Title: Glycyl-phenylalanine

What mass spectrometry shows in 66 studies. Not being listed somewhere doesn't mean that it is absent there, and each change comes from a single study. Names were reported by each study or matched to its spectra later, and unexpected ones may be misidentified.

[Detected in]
* feces (Mus musculus): 15 studies
* feces (Homo sapiens): 6 studies
* stool (Homo sapiens): 3 studies
* blood serum (Homo sapiens): 3 studies
* saliva (Homo sapiens): 2 studies
* small intestine contents (Mus musculus): 2 studies
* cecum (Mus musculus): 2 studies
* duodenum (Mus musculus): 2 studies
* ileum (Mus musculus): 2 studies
* jejunum (Mus musculus): 2 studies
* liver (Mus musculus): 2 studies
* feces (Rattus norvegicus): 2 studies
* coastal seawater (microbial community): 2 studies
* onion (Allium cepa): 1 study
* several tissues (Allium macrostemon): 1 study
* cultured cells (Amycolatopsis): 1 study
* whole plant (Arabidopsis thaliana): 1 study
* cultured cells (Bacteroides fragilis): 1 study
* cultured cells (Bacteroides thetaiotaomicron): 1 study
* MDA-MB-231 cells (Homo sapiens): 1 study
* blood plasma (Homo sapiens): 1 study
* skin (Homo sapiens): 1 study
* vaginal fluid (Homo sapiens): 1 study
* sputum (Homo sapiens): 1 study
* jejunum lumen (Homo sapiens): 1 study
* urine (Homo sapiens): 1 study
* cultured cells (Lacticaseibacillus casei): 1 study
* lettuce (Lactuca sativa): 1 study
* silage (Medicago sativa): 1 study
* pancreatic islets (Mus musculus): 1 study
* small intestine (Mus musculus): 1 study
* small intestinal content (Mus musculus): 1 study
* colon (Mus musculus): 1 study
* stomach (Mus musculus): 1 study
* cecal contents (Mus musculus): 1 study
* cecal contents (Mus musculus with Eggerthella lenta): 1 study
* large intestine contents (Mus musculus): 1 study
* large intestine contents (Mus musculus with Eggerthella lenta): 1 study
* small intestine contents (Mus musculus with Eggerthella lenta): 1 study
* small intestine lumen (Mus sp.): 1 study
* gill (Palaemon serratus): 1 study
* gonad (Palaemon serratus): 1 study
* hepatopancreas (Palaemon serratus): 1 study
* cultured cells (Pseudo-nitzschia cuspidata): 1 study
* tomato (Solanum lycopersicum): 1 study
* herbarium specimen (Solanum pseudoquina): 1 study
* plant tissue (Stemona japonica): 1 study
* cultured cells (Streptomyces cattleya): 1 study
* cultured cells (Streptomyces clavuligerus): 1 study
* cultured cells (Streptomyces pratensis): 1 study
* ocean sediment (microbial community): 1 study
* environmental samples (microbial community): 1 study
* sewage sludge (microbial community): 1 study
* feces (microbial community with Mus musculus): 1 study
* feces (microbial community with Felis chaus): 1 study
* feces (microbial community with Felis margarita): 1 study
* feces (microbial community with Hyaena hyaena): 1 study
* feces (microbial community with Nasua nasua): 1 study
* feces (microbial community with Panthera pardus): 1 study
* feces (microbial community with Panthera tigris): 1 study
* feces (microbial community with Ursus thibetanus): 1 study
* cereal vinegar sediment (microbial community): 1 study
* seawater (microbial community): 1 study
* red tide seawater (microbial community): 1 study
* sea foam (microbial community): 1 study
* small intestine lumen (microbial community with Homo sapiens): 1 study
* stool (microbial community with Homo sapiens): 1 study
* cultured cells (unidentified bacterium (cheese culture strain JB182)): 1 study

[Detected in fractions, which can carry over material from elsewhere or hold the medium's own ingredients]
* cultured cells, culture medium (Staphylococcus aureus): 2 studies
* stromatolite barrage pool water, dissolved organic matter (microbial community): 1 study

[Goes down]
* high-cellulose purified diet with 8% inulin vs low-fiber purified diet, both with anti-PD-1 [feces of female C57BL/6J mice bearing subcutaneous tumors]: 2.2× (n=6)
* male vs female gonads [gonads of adult male Palaemon serratus prawns vs gonads of adult female Palaemon serratus prawns]: 3.6× (n=10)